**rps16, 40S ribosomal protein S16 in Xenopus tropicalis**

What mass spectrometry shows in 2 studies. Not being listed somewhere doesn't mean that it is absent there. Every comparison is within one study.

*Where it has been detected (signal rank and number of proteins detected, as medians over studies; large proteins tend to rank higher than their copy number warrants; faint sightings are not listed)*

- embryo — no. 320 of 1900 (1 study)
- toe tip — no. 510 of 2300 (1 study)
- toe tip with claw — no. 610 of 2100 (1 study)
- back skin — no. 620 of 2100 (1 study)